**Oryctolagus cuniculus GPT2, Glutamic--pyruvic transaminase 2**

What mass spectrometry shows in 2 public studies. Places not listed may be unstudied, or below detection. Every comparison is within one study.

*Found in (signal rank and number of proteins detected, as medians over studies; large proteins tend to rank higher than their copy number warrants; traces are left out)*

liver — rank 760 of 1100 (1 study)
liver (Oryctolagus cuniculus with Rabbit haemorrhagic disease virus) — rank 820 of 1200 (1 study)
heart left ventricle — rank 2100 of 4300 (1 study)